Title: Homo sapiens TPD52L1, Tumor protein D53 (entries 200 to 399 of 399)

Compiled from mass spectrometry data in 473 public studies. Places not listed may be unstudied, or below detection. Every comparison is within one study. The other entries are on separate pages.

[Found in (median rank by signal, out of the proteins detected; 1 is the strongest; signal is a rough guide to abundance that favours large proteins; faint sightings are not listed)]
- SaOS-2 cells — rank 3300 of 5400 (2 studies, 2400 to 4100)
- renal proximal tubular epithelial cells (Homo sapiens with BK polyomavirus) — rank 3900 of 7500 (1 study)
- mesangial cells — rank 3700 of 6800 (1 study)
- induced hepatocytes — rank 3500 of 5900 (1 study)
- U2OS cells — rank 4300 of 8800 (2 studies, 3700 to 4900)
- BT-549 cells — rank 3900 of 7000 (3 studies, 2300 to 4200)
- Capan-2 cells — rank 3200 of 4900 (1 study)
- LM3 cells — rank 3400 of 5300 (1 study)
- kidney cortex — rank 3600 of 6200 (1 study)
- enteroids — rank 3700 of 6300 (1 study)
- A549-ACE2 cells (Homo sapiens with Severe acute respiratory syndrome-related coronavirus) — rank 3500 of 5700 (1 study)
- mesenchymal stem cells — rank 3400 of 5400 (2 studies, 2000 to 4900)
- gastric cancer cell lines — rank 4000 of 7500 (1 study)
- proximal tubular epithelial cells — rank 3700 of 6400 (1 study)
- urothelial cells (Homo sapiens with BK polyomavirus) — rank 4100 of 7500 (1 study)
- myocardium — rank 3700 of 6000 (1 study)
- colon goblet cells — rank 3900 of 6800 (1 study)
- urothelial cells — rank 4100 of 7500 (1 study)
- right atrium — rank 3500 of 5200 (2 studies, 3400 to 3500)
- HCCLM3 cells — rank 3700 of 5800 (1 study)
- iPSC-derived cardiomyocytes — rank 4500 of 8800 (2 studies, 3000 to 6000)
- pancreatic tumor — rank 4400 of 8200 (2 studies, 3600 to 5200)
- kidney tubular epithelial cells — rank 4700 of 9200 (1 study)
- A549 cells (Homo sapiens with Influenza B virus) — rank 3600 of 5300 (1 study)
- VCaP cells — rank 3900 of 6300 (2 studies, 3200 to 4600)
- A375R cells — rank 3700 of 5600 (1 study)
- QBI-293 cells — rank 4100 of 7000 (1 study)
- breast — rank 4000 of 6600 (2 studies, 3900 to 4200)
- PC-3 cells — rank 4200 of 7200 (6 studies, 1400 to 5300)
- HaCaT cells (Homo sapiens with Human alphaherpesvirus 1) — rank 3800 of 5800 (1 study)
- LS1034 cells — rank 4400 of 7900 (1 study)
- SW1990 cells — rank 4300 of 7000 (1 study)
- SNU-C5 cells (Homo sapiens with Escherichia coli) — rank 4900 of 9100 (1 study)
- Hep3B2.1-7 cells — rank 4200 of 6600 (1 study)
- heart left ventricle — rank 3800 of 5500 (3 studies, 2000 to 3900)
- SNU-C5 cells — rank 4600 of 8000 (1 study)
- embryonic stem cells — rank 4400 of 7200 (1 study)
- RKO cells — rank 4500 of 7400 (1 study)
- SNU-423 cells — rank 4300 of 6600 (1 study)
- SK-MEL-2 cells — rank 4300 of 6600 (1 study)
- H460 cells — rank 4300 of 6500 (1 study)
- T-REx-293 cells — rank 4500 of 7100 (2 studies, 3300 to 5700)
- Ishikawa cells — rank 4500 of 6800 (1 study)
- Flp-In T-REx 293 cells — rank 5000 of 8300 (1 study)
- osteoblasts — rank 4600 of 7100 (1 study)
- KYSE-270 cells — rank 5000 of 8300 (1 study)
- SUM159PT cells — rank 4600 of 6800 (2 studies, 4400 to 4700)
- placenta barrier model — rank 4600 of 7000 (1 study)
- HMy2.C1R cells — rank 4900 of 7700 (1 study)
- skin tumor — rank 4500 of 6500 (1 study)
- induced pluripotent stem cells — rank 5000 of 8000 (1 study)
- microglia — rank 4900 of 7200 (1 study)
- liver metastasis — rank 4900 of 7000 (1 study)
- D283 Med cells — rank 5800 of 9600 (1 study)
- medulloblastoma — rank 5400 of 8200 (1 study)
- SU.86.86 cells — rank 5300 of 7900 (1 study)
- medulloblastoma tumor — rank 5500 of 8300 (1 study)
- lentoid bodies — rank 6000 of 8700 (1 study)

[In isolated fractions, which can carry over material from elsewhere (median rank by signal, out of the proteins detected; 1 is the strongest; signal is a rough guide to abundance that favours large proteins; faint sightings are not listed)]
- hippocampus, lysis buffer extract — rank 810 of 4300 (1 study)
- ARPE-19 cells, late endosomes — rank 680 of 2400 (1 study)
- retina, RIPA buffer extract — rank 1100 of 4600 (1 study)
- HEK293F cells, cytoplasm — rank 1300 of 5700 (1 study)
- hippocampus, RIPA buffer extract — rank 1200 of 4200 (1 study)

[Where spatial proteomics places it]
- cytosol — NCI-H1568 cells, NCI-H1975 cells, NCI-H2009 cells, NCI-H727 cells, SGBS adipocytes, SGBS preadipocytes
- cytosol, including cytoskeleton — HCC827 cells, NCI-H322 cells

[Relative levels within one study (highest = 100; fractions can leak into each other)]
- endometrium cancer cell lines 100, kidney cancer cell lines 85, esophagus cancer cell lines 80, breast cancer cell lines 77, down to haematopoietic and lymphoid cancer cell lines 14
- MCF7 cells 100, LCC2 cells 76, HCC70 cells 68, HCC1187 cells 63, down to BT-549 cells 26
- MCF7 cells 100, CAL-51 cells 56, BT-20 cells 49, HCC1419 cells 40, down to MDA-MB-157 cells 18
- MDA-MB-468 cells 100, SUM185PE cells 90, HCC1937 cells 79, HCC1599 cells 43, down to MDA-MB-231 cells 28
- HT-29 cells 100, RKO cells 10, induced pluripotent stem cells 7
- Caki-2 cells 100, ACHN cells 35, Caki-1 cells 23
- A375 cells 100, SK-MEL-1 cells 59, G-361 cells 13, RPMI-7951 cells 7, down to SK-MEL-3 cells 2
- CCRF-SB cells 100, BE-13 cells 17, TANOUE cells 16, COG-LL-317 cells 15, down to COG-LL-332h cells 7
- CAL-33 cells 100, SK-N-AS cells 18, HEK293T cells 10
- SNU-387 cells 100, HuH-1 cells 83, SNU-182 cells 81, Hep3B cells 77, down to PH5CH hepatocytes 23
- MCF7 cells 100, K562 cells 21, A431 cells 20, NCI-H1975 cells 18, down to NCI-H2030 cells 10
- Panc 10.05 cells 100, SW1990 cells 32, HPAC cells 22, AsPC-1 cells 9, down to MIA PaCa-2 cells 2
- MCF7 cells 100, LNCaP cells 38, A549 cells 19, K562 cells 7, down to HepG2 cells 1
- SNU-387 cells 100, HuH-1 cells 85, SNU-182 cells 82, Hep3B cells 77, down to PH5CH-LTm cells 4
- NCI-H1437 cells culture medium 100, NCI-H1975 cells culture medium 26, NCI-H23 cells culture medium 21
- SK-OV-3 cells 100, KURAMOCHI cells 79, IGROV1 cells 39, OVSAHO cells 37, down to NIH:OVCAR-3 cells 23

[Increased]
- DZNep vs vehicle, mock-infected — primary normal human bronchial epithelial cells (NHBE) grown in culture — 2x (n=6)
- SARS-CoV infection vs mock, both vehicle-treated — primary normal human bronchial epithelial cells (NHBE) grown in culture — 1.6x (n=6)
- SARS-CoV-2 infection vs mock, both vehicle-treated — primary normal human bronchial epithelial cells (NHBE) grown in culture — 1.6x (n=6)
- cortical organoids (BrainPhys medium) vs undifferentiated iPSCs — 10-week cortical organoids differentiated from human induced pluripotent stem cells vs human induced pluripotent stem cells (UCLiOO017-A-1 line) — quantified only in BrainPhys organoid (n=3)
- embryoid body differentiation vs undifferentiated stem cells — embryoid bodies differentiated from human H9 embryonic stem cells vs human H9 embryonic stem cells — 1.5x (n=3)
- embryoid body differentiation vs undifferentiated stem cells — embryoid bodies differentiated from human HS980 embryonic stem cells vs human HS980 embryonic stem cells — 3.6x (n=3)
- STIL vs FOXJ1-negative epithelium — laser-microdissected epithelial cells from human fallopian tube lesions and high-grade serous carcinoma — 1.7x (n=8)
- p53 signature vs FOXJ1-negative epithelium — laser-microdissected epithelial cells from human fallopian tube lesions and high-grade serous carcinoma — 1.9x (n=5)
- gefitinib-resistant HCC827/GR vs parental HCC827 — human HCC827 lung adenocarcinoma cells — 3.7x (n=3)
- BRG1 knockout after 8 months vs early time point — human HCT116 colorectal cancer cells — 1.3x (n=2)
- ATP5MG-tFT expression vs no fusion protein — human HEK293 Flp-In T-REx cells — quantified only in ATP5MG-tFT (n=4)
- COX6B1 knockout vs wild type — human HEK293 cells — 1.8x (n=3)
- ATP5F1B knockout vs wild type — human HEK293 cells — 1.7x (n=3)
- PHD2 and GSTP1 double knockout vs control — human HT29 colorectal cancer cells — 1.6x (n=3)
- replicative senescence vs proliferative cells — human IMR90 lung fibroblasts — 2.1x (n=4)
- replicative senescence vs proliferative — human IMR90 lung fibroblasts — 2.1x (n=4)
- replicative senescence vs proliferative, both treated with 8 uM Bortezomib for 4 h — human IMR90 lung fibroblasts — 2.1x (n=4)
- induced hepatocytes vs iPSCs, both control — induced hepatocytes differentiated from human iPSCs in culture vs human induced pluripotent stem cells — 9.1x (n=5)
- Ngn2-induced neurons (18 days) vs hiPSCs — human hiPSC-derived Ngn2-induced neurons vs human hiPSCs — 8.4x (n=2)
- day 1 vs day 0 of neuronal differentiation — H9 human embryonic stem cells differentiating into induced neurons by NGN2 induction — 1.4x (n=2)
- day 2 vs day 0 of neuronal differentiation — H9 human embryonic stem cells differentiating into induced neurons by NGN2 induction — 1.3x (n=2)
- day 4 vs day 0 of neuronal differentiation — H9 human embryonic stem cells differentiating into induced neurons by NGN2 induction — 1.8x (n=2)
- day 17 of differentiation vs day 0 — human induced pluripotent stem cells differentiated into keratinocytes in culture — 3x (n=5)
- day 21 of differentiation vs day 0 iPSCs — human Ff-I01 iPSCs differentiated into hepatocyte-like cells in 2D culture — 2x (n=3)
- basal-out suspension culture vs Matrigel culture, both in differentiation medium for 6 days — human jejunal enteroids derived from adult stem cells — 1.7x (n=4)
- LIN28A overexpression vs empty vector — human K562 cells stably transduced with a lentiviral vector — 1.3x (n=3)
- apalutamide-resistant vs parental — human LNCaP prostate cancer cells grown as 3D organoids in matrix — 2.1x (n=4)
- squamous cell carcinoma vs adenocarcinoma — early-stage non-small cell lung cancer tumours — 1.5x (n=32)
- CD44 siRNA knockdown vs control — human MDA-MB-231 breast cancer cells — 1.4x (n=3)
- doxycycline-induced EWSR1-FLI1 knockdown vs untreated — human MHH-ES-1 Ewing sarcoma cells with doxycycline-inducible EWSR1-FLI1 shRNA — 2.7x (n=3)
- hydroxychloroquine vs water control — human MIA PaCa-2 pancreatic cancer cells — quantified only in HCQ (n=3)
- day 10 vs day 1 of differentiation, without IGF1 — primary human myotubes differentiated in culture from skeletal muscle myoblasts in serum-free medium — 27x (n=4)
- day 10 vs day 1 of differentiation, with IGF1 — primary human myotubes differentiated in culture from skeletal muscle myoblasts in serum-free medium — 5.4x (n=4)
- compound T (48 h) vs DMSO — human NCI-H660 cells — 1.7x (n=3)
- DOT1L inhibitor plus EZH2 inhibitor vs DMSO — human OCI-Ly18 diffuse large B cell lymphoma cells — 1.6x (n=4)
- RMC-7977 (168 h) vs DMSO — human PANC-1 pancreatic cancer cells — quantified only in RASi 168 h (n=3)
- long-term zinc treatment vs untreated — human PC-3 prostate cancer cells — 2.1x (n=3)
- palbociclib alone (enlarged) vs palbociclib plus Torin1 for 6 days — human RPE1 cells arrested in G1 with palbociclib — 1.9x (n=3)
- enlarged cells vs contact-inhibited cells, both in palbociclib for 6 days — human RPE1 cells arrested in G1 with palbociclib — 1.8x (n=3)
- early-onset Alzheimer's disease vs age-matched cognitively unimpaired younger controls — post-mortem middle temporal lobe grey matter from human donors — 1.6x (n=11)
- CPSF6 knockdown vs non-silencing control, both at 37 °C — human U-2 OS osteosarcoma cells — 1.6x (n=4)
- CPSF6 knockdown vs non-silencing control, both at 39 °C — human U-2 OS osteosarcoma cells — 1.7x (n=4)

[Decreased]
- 22Rv1 prostate cancer cells vs benign RWPE-1 cells, both in MEM — human 22Rv1 prostate cancer cells vs human RWPE-1 benign prostate epithelial cells — 1.9x (n=3)
- CR-1-31-B (10 nM, 36 h) vs DMSO — human A375 melanoma cells — 2.2x (n=4)
- BRAF-inhibitor-resistant A375R vs parental A375, both DMSO-treated — BRAF-inhibitor-resistant human A375R melanoma cells selected with PLX4032 vs human A375 melanoma cells — 2.2x (n=4)
- actinomycin D + nutlin-3a vs untreated — human A549 lung carcinoma cells (lysate) — 6.9x (n=3)
- IFN-beta deltaS13 10x vs mock — human A549 lung epithelial cells carrying an ISG15-promoter Renilla reporter (AIR cells) — 1.6x (n=3)
- SARS-CoV-2 infection vs mock — primary human brain astrocytes cultured from healthy cortical tissue — 1.3x (n=3)
- HIV-1 and SARS-CoV-2 co-infection vs mock — primary human brain astrocytes cultured from healthy cortical tissue — 1.4x (n=3)
- adipogenic differentiation (14 days) vs undifferentiated — human bone marrow-derived mesenchymal stromal cells expanded in culture — quantified only in MSC (n=5)
- alpha variant SARS-CoV-2 (7 days) vs not infected — human Calu-3 lung adenocarcinoma cells — 1.5x (n=3)
- rosiglitazone vs solvent control — adipocytes differentiated in culture from stromal vascular fraction cells of human subcutaneous adipose tissue — 2.1x (n=7)
- active eosinophilic esophagitis vs controls without active disease — esophageal biopsies from people — 1.8x (n=15)
- Barrett's esophagus vs normal esophagus — esophageal biopsies from humans — 1.9x (n=5)
- CSC-enriched spheroids in serum-free 3D culture vs adherent parental cells in serum-containing medium — human HCT116 colorectal cancer cells — 4.8x (n=3)
- MG132 vs DMSO in complete medium — human HEK293T cells — 2.3x (n=4)
- day 8 vs day 0 of neuronal differentiation — H9 human embryonic stem cells differentiating into induced neurons by NGN2 induction — 1.4x (n=2)
- day 10 vs day 0 of neuronal differentiation — H9 human embryonic stem cells differentiating into induced neurons by NGN2 induction — 1.8x (n=2)
- day 12 vs day 0 of neuronal differentiation — H9 human embryonic stem cells differentiating into induced neurons by NGN2 induction — 3x (n=2)
- ATP6V1E1 knockdown vs non-targeting control — lysosomes isolated by Lyso-IP from human K562 CRISPRi cells (total lysosomal extract) — 1.8x (n=3)
- hepatocellular carcinoma tumor vs adjacent non-tumor tissue — liver tissue from patients with hepatocellular carcinoma — 2.8x (n=124)
- TGF-β1 (10 days) vs untreated — human MCF10A cells — 2x (n=2)
- co-culture with neural progenitor cells vs spheroids alone — human MCF-7 breast cancer cells FACS-sorted from 3D spheroids — 2.7x (n=4)
- STARD7 shRNA knockdown vs control shRNA — human MCF7 breast cancer cells — 1.6x (n=3)
- long-term estrogen-deprived (LTED) vs parental, both serum-starved and unstimulated — human MCF7 breast cancer cells — 2x (n=3)
- tamoxifen-resistant (TAMR) vs parental, both serum-starved and unstimulated — human MCF7 breast cancer cells — 3.4x (n=3)
- long-term estrogen-deprived (LTED) cells in their own estrogen-free medium vs parental cells in normal medium — human MCF7 breast cancer cells — 2.2x (n=3)
- tamoxifen-resistant (TAMR) cells with 4-hydroxytamoxifen vs parental cells in normal medium — human MCF7 breast cancer cells — 3.3x (n=3)
- long-term estrogen deprivation vs parental regular medium — human MCF7 breast cancer cells — 2.5x (n=3)
- IFN-γ (48 h) vs no IFN-γ, both with PTP4A1 siRNA — human NCI-H1944 lung adenocarcinoma cells — 1.4x (n=3)
- PC3 prostate cancer cells vs benign RWPE-1 cells, both in MEM — human PC3 prostate cancer cells vs human RWPE-1 benign prostate epithelial cells — 2x (n=3)
- signet ring carcinoma cells vs non-cancerous epithelial cells — laser-microdissected cells from formalin-fixed prostate tissue of a patient with signet ring cell carcinoma — 2.6x (n=3)
- 48 h after enzymatic dissociation vs undissociated monolayer — human induced pluripotent stem cell-derived retinal pigment epithelium monolayers — 1.5x (n=3)
- salivary duct carcinoma vs non-tumoral tissue — FFPE salivary gland tissue from patients — 11x (n=3)
- 500 nM decitabine vs untreated — human SKOV3-IP1 ovarian cancer cells — 2.4x (n=3)
- hypoxia vs normoxia, both at pH 6.4 — human SW1222 colorectal cancer cells — 1.7x (n=3)
- 32 °C vs 37 °C in CPSF6 knockdown cells — human U-2 OS osteosarcoma cells — 1.9x (n=4)
- TBXT-inhibiting DARPin D4 vs control DARPin E3_5, both with non-targeting sgRNA — human UM-Chor1 chordoma cells expressing Cas9 — 1.7x (n=3)
- TBXT-inhibiting DARPin D4 vs control DARPin E3_5, both with IGFBP3 knockout — human UM-Chor1 chordoma cells expressing Cas9 — 2.1x (n=3)

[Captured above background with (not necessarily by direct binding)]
- CLN3-HA pull-down in complete medium vs control pull-down — anti-HA immunoprecipitates from human ARPE19 cells with doxycycline-inducible CLN3-HA — quantified only in CLN3 basal (n=3)
- CLN3-HA pull-down under starvation vs control pull-down — anti-HA immunoprecipitates from human ARPE19 cells with doxycycline-inducible CLN3-HA — quantified only in CLN3 starved (n=3)
- APEX2-ULK1 vs APEX2 alone, both with non-targeting siRNA — APEX2 proximity-labelling streptavidin pull-downs from human HEK293 Flp-In T-REx cells — 4x (n=3)
- APEX2-ULK1 wild type vs APEX2 alone, both tethered to mitochondria — APEX2 proximity-labelling streptavidin pull-downs from human U2OS Flp-In T-REx cells expressing mitochondria-anchored FRB-FIS1 — 3.4x (n=3)

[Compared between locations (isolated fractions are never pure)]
- FOXJ1-positive vs FOXJ1-negative epithelium — laser-microdissected epithelial cells from human fallopian tube lesions and high-grade serous carcinoma — 2.5x lower (n=25)
- nuclear fraction vs cytoplasmic fraction — Homo sapiens HEK293F cells — 2.8x lower (n=4)
- HT-29 cells vs iPSCs — Homo sapiens — 14x higher (n=3)
- hiPS cells vs HEK293 cells, both carrying inducible KRAB-dCas9 — Homo sapiens — 2.9x lower (n=3)
- KURAMOCHI vs OVSAHO cells — Homo sapiens — 2.1x higher (n=6)
- KURAMOCHI vs NIHOVCAR3 cells — Homo sapiens — 3.4x higher (n=6)
- KURAMOCHI vs CAOV3 cells — Homo sapiens — 2.5x higher (n=6)
- MCF-7 vs HEK293 cells — Homo sapiens — 12x higher (n=3)
- islets vs exocrine tissue, non-pregnant — Homo sapiens — 3.3x lower (n=6)
- PC3 vs 22RV1 cells, both vehicle controls in full medium — Homo sapiens — 5.1x lower (n=2)
- fibroblast-like synoviocytes vs mesenchymal stromal cells — Homo sapiens — 3.3x higher (n=5)

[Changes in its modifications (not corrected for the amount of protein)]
- S122 phosphorylation (Q16890): 10% serum (10 min) vs untreated — human ML-1 cells — 2.8x lower (n=4)
- S131 phosphorylation (Q16890): 10% serum (10 min) vs untreated — human ML-1 cells — 3x lower (n=4)
- S135 phosphorylation (Q16890): 10% serum (10 min) vs untreated — human BT-474 cells — 1.9x lower (n=4)
- S137 phosphorylation (Q16890): 10% serum (10 min) vs untreated — human ML-1 cells — 2.3x higher (n=4)
- S137 phosphorylation (Q16890): pancreatic tumor vs non-tumor tissue — human pancreatic tissue — 4.2x lower (n=15)
- S149 phosphorylation (Q16890): carboplatin vs untreated, control siRNA — human 59M ovarian cancer cells — 2.2x higher (n=4)
- S149 phosphorylation (Q16890): 10% serum (10 min) vs untreated — human BT-474 cells — 2.2x lower (n=4)
- S149 phosphorylation (Q16890): 10% serum (10 min) vs untreated — human DLD-1 cells — 2.4x lower (n=4)
- S149 phosphorylation (Q16890): tamoxifen-resistant (TAMR) vs parental, both serum-starved and unstimulated — human MCF7 breast cancer cells — 4x lower (n=3)
- S149 phosphorylation (Q16890): 10% serum (10 min) vs untreated — human ML-1 cells — 2.3x lower (n=4)
- S149 phosphorylation (Q16890): cisplatin for 24 h vs untreated, V5 control cells — human OVCAR5 ovarian cancer cells — 3.5x lower (n=4)
- S149 phosphorylation (Q16890): cisplatin for 24 h vs untreated, V5-CT45 cells — human OVCAR5 ovarian cancer cells — 5.8x lower (n=4)
- S149 phosphorylation (Q16890): brigatinib (2.5 µM, 1 h) vs untreated — human OVCAR-8 ovarian cancer cells — 2.2x lower (n=3)
- S149 phosphorylation (Q16890): brigatinib (2.5 µM, 24 h) vs untreated — human OVCAR-8 ovarian cancer cells — 2.1x lower (n=3)
- S149 phosphorylation (Q16890): DYRK1B-SFB overexpression (doxycycline, 36 h) vs DYRK1B control line — human RPE1 epithelial cells — 1.5x higher (n=2)
- S149 phosphorylation (Q16890): 2 µM rosiglitazone vs solvent control — differentiated human SGBS adipocytes at day 12 — 4.8x higher (n=4)
- S149 phosphorylation (Q16890): LB-100 (4 µM, 12 h) vs untreated — human SW-480 colorectal adenocarcinoma cells — 1.6x higher (n=4)
- S149 phosphorylation (Q16890): MRTX1257 (24 h) vs DMSO — human SW837 colorectal cancer cells — 1.5x lower (n=4)
- S149 phosphorylation (Q16890): MRTX1257 (72 h) vs DMSO — human SW837 colorectal cancer cells — 5.2x lower (n=4)
- S160 phosphorylation (Q16890): DYRK1B-SFB overexpression (doxycycline, 36 h) vs DYRK1B control line — human RPE1 epithelial cells — 1.5x higher (n=2)
- S174 phosphorylation (Q16890): 10% serum (10 min) vs untreated — human BT-474 cells — 1.8x lower (n=4)
- S174 phosphorylation (Q16890): 10% serum (10 min) vs untreated — human HaCaT cells — 1.9x higher (n=4)
- S174 phosphorylation (Q16890): cisplatin for 24 h vs untreated, V5-CT45 cells — human OVCAR5 ovarian cancer cells — 1.8x lower (n=4)
- S86 phosphorylation (Q16890): 10% serum (10 min) vs untreated — human DLD-1 cells — 1.8x higher (n=4)
- S86 phosphorylation (Q16890): 10% serum (10 min) vs untreated — human HaCaT cells — 3.2x higher (n=4)